NMN

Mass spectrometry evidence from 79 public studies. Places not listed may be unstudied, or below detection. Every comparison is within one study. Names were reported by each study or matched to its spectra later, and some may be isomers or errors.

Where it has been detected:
- infected red blood cells (Plasmodium falciparum with Homo sapiens) | 10 studies
- heart (Mus musculus) | 5 studies
- liver (Mus musculus) | 5 studies
- liver (Homo sapiens) | 3 studies
- gastrocnemius muscle (Mus musculus) | 3 studies
- liver (Rattus norvegicus) | 3 studies
- skeletal muscle (Bos taurus) | 2 studies
- cecal contents (Mus musculus) | 2 studies
- blood serum (Mus musculus) | 2 studies
- frontal cortex (Mus musculus) | 2 studies
- right ventricle (Rattus norvegicus) | 2 studies
- cultured cells (Saccharomyces cerevisiae) | 2 studies
- whole animal (Aphaenogaster picea) | 1 study
- whole animal (Caenorhabditis elegans) | 1 study
- MDCK cells (Canis lupus familiaris) | 1 study
- edible part (Capsicum annuum) | 1 study
- mother bulb (Corydalis yanhusuo) | 1 study
- son bulb (Corydalis yanhusuo) | 1 study
- cultured cells (Enterococcus faecalis) | 1 study
- fruit (Eriobotrya japonica) | 1 study
- scalp (Homo sapiens) | 1 study
- HT-29 cells (Homo sapiens) | 1 study
- breast milk (Homo sapiens) | 1 study
- red blood cells (Homo sapiens) | 1 study
- fallopian tube epithelial cells (Homo sapiens) | 1 study
- primary tumor (Homo sapiens) | 1 study
- metastatic tumor (Homo sapiens) | 1 study
- MIA PaCa-2 cells (Homo sapiens) | 1 study
- IMR-90 cells (Homo sapiens) | 1 study
- urine (Homo sapiens) | 1 study
- clear cell renal cell carcinoma (Homo sapiens) | 1 study
- kidney (Homo sapiens) | 1 study
- edible part (Lactuca sativa) | 1 study
- small intestine contents (Mus musculus) | 1 study
- cecum (Mus musculus) | 1 study
- hematopoietic stem and progenitor cells (Mus musculus) | 1 study
- cecum (Mus musculus with microbial community) | 1 study
- kidney (Mus musculus) | 1 study
- lung (Mus musculus) | 1 study
- cerebral cortex (Mus musculus) | 1 study
- mesenchymal stem cells (Mus musculus) | 1 study
- CD8+ T cells (Mus musculus) | 1 study
- tumor-associated myeloid cells (Mus musculus) | 1 study
- cultured kidney cells (Mus musculus) | 1 study
- bone marrow-derived macrophages (Mus musculus) | 1 study
- extraocular muscle (Mus musculus) | 1 study
- cortex (Mus musculus) | 1 study
- hippocampus (Mus musculus) | 1 study
- stomach contents (Mus musculus) | 1 study
- extensor digitorum longus muscle (Mus musculus) | 1 study
- soleus muscle (Mus musculus) | 1 study
- lung tumor-derived cell lines (Mus musculus) | 1 study
- red blood cells (Mus musculus) | 1 study
- astrocytes (Mus musculus) | 1 study
- edible part (Ocimum basilicum) | 1 study
- infected red blood cells (Plasmodium falciparum) | 1 study
- cultured cells (Porphyromonas gingivalis) | 1 study
- gastrocnemius muscle (Rattus norvegicus) | 1 study
- heart (Rattus norvegicus) | 1 study
- white adipose tissue (Rattus norvegicus) | 1 study
- lung (Rattus norvegicus) | 1 study
- edible part (Solanum lycopersicum) | 1 study
- cultured cells (Staphylococcus aureus) | 1 study
- flag leaf (Triticum aestivum) | 1 study
- small intestine contents (microbial community with Mus musculus) | 1 study
- cecal contents (microbial community with Mus musculus) | 1 study
- dental plaque (microbial community with Homo sapiens) | 1 study

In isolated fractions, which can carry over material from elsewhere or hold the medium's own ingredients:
- breast milk, fat fraction (Homo sapiens) | 1 study
- breast milk, skim fraction (Homo sapiens) | 1 study
- cardiac fibroblasts, culture medium (Homo sapiens) | 1 study
- heart interstitial fluid, interstitial fluid (Mus musculus) | 1 study
- kidney interstitial fluid, interstitial fluid (Mus musculus) | 1 study
- liver interstitial fluid, interstitial fluid (Mus musculus) | 1 study
- lung interstitial fluid, interstitial fluid (Mus musculus) | 1 study
- mesenchymal stem cells, cytosol (Mus musculus) | 1 study
- mesenchymal stem cells, mitochondria (Mus musculus) | 1 study
- culture medium (Mus musculus) | 1 study

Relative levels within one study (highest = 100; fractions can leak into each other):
- Mus musculus: kidney 100, heart 7, lung 5, liver 4
- Mus musculus: kidney interstitial fluid interstitial fluid 100, heart interstitial fluid interstitial fluid 38, lung interstitial fluid interstitial fluid 24, liver interstitial fluid interstitial fluid 17

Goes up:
- IL-1α plus S3QEL1.2 vs IL-1α alone, in primary astrocytes cultured from cortex and hippocampus of postnatal wild-type mice: 4-fold (n=4)
- 14SM colonization vs germ-free, both on fiber-free diet, in cecal contents of BALB/c mice colonized with a 14-member synthetic human gut microbiota vs cecal contents of germ-free BALB/c mice: 25-fold (n=4)
- 14SM colonization vs germ-free, both on fiber-rich diet, in cecal contents of BALB/c mice colonized with a 14-member synthetic human gut microbiota vs cecal contents of germ-free BALB/c mice: 11-fold (n=4)
- nos complement vs nos mutant, in Staphylococcus aureus cells grown 4 h in tryptic soy broth without dextrose: 2.1-fold (n=3)
- 15 h methionine removal vs 0 h (methionine-supplemented), in met6 knockout Saccharomyces cerevisiae CEN.PK cells: 1.5-fold (n=3)
- 4 h after SAM withdrawal vs 0 h, in SAM1 SAM2 double-knockout Saccharomyces cerevisiae cells (CEN.PK): 1.6-fold (n=3)
- 6 h after SAM withdrawal vs 0 h, in SAM1 SAM2 double-knockout Saccharomyces cerevisiae cells (CEN.PK): 1.9-fold (n=3)
- 15 h after SAM withdrawal vs 0 h, in SAM1 SAM2 double-knockout Saccharomyces cerevisiae cells (CEN.PK): 1.7-fold (n=3)
- SLU-PP-915 vs vehicle, both after transverse aortic constriction, in heart tissue of mice: 3-fold (n=5)
- P. falciparum-infected vs uninfected red blood cells, both untreated, in magnetically purified Plasmodium falciparum 3D7 trophozoite-infected human red blood cells vs uninfected human red blood cells: 6.8-fold (n=3, technical repeats)
- Exoc5 knockdown vs control, in canine MDCK kidney cells: 1.7-fold (n=6)
- primary fibrolamellar carcinoma vs adjacent non-malignant liver, in tumor tissue from people with fibrolamellar carcinoma vs liver tissue from people: 3.7-fold (n=6)
- Prdx2 knockout vs wild type, biotin-negative cells at 15 days, in red blood cells of adult male C57BL/6 mice: 2-fold (n=4)
- Prdx2 knockout vs wild type, biotin-labelled cells at 8 days, in red blood cells of adult male C57BL/6 mice: 1.6-fold (n=4)
- Prdx2 knockout vs wild type, biotin-labelled cells at 15 days, in red blood cells of adult male C57BL/6 mice: 1.7-fold (n=4)
- Prdx2 knockout vs wild type, biotin-labelled cells at 20 days, in red blood cells of adult male C57BL/6 mice: 1.9-fold (n=4)

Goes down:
- streptomycin treatment vs untreated, in cecal contents of adult C57BL/6 mice: quantified only in Cecum control (n=4)
- curcumin vs untreated, 24 h anaerobic growth in TSB, in Porphyromonas gingivalis ATCC 33277 cells grown in TSB: 1.7-fold (n=3)
- medium after 48 h of activated T cell culture vs blank medium at 48 h, in culture medium conditioned by activated mouse OT-I CD8+ T cells vs cell culture medium without cells, incubated for 48 h: 1.8-fold (n=3)
- high temperature vs control temperature, 10 days, in flag leaves of stay-green bread wheat genotype: 1.9-fold (n=6)
- anoxia (0.1% O2) vs normoxia (21% O2), in human HCT-116 colorectal cancer cells, aqueous-phase metabolite extract: 1.6-fold (n=10)
- 4T1 breast cancer (14 days) vs sham, in wild type, in liver of adult female BALB/c mice: 1.7-fold (n=5)
- 4T1 breast cancer (14 days) vs sham, in Nnmt knockout, in liver of adult female BALB/c mice: 1.7-fold (n=5)
- IFN-gamma and LPS for 72 h vs M0 (M-CSF only), in human macrophages differentiated in culture from CD14+ blood monocytes with M-CSF: quantified only in M0 72 h (n=3)
- maturity period vs expansion period, in mother bulbs of field-grown Corydalis yanhusuo: 3.6-fold (n=3)
- streptomycin treatment vs untreated, in lower small intestine contents of adult C57BL/6 mice: quantified only in SI control (n=4)
- maturity period vs expansion period, in son bulbs of field-grown Corydalis yanhusuo: 240-fold (n=3)
- fasting for 4 hours vs fed ad libitum, in whole Caenorhabditis elegans worms: 1.6-fold (n=3)

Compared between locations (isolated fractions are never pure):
- kidney vs heart, in Mus musculus: 8.6-fold higher (n=8)
- liver vs heart interstitial fluid, in Mus musculus interstitial fluid: 2.7-fold lower (n=8)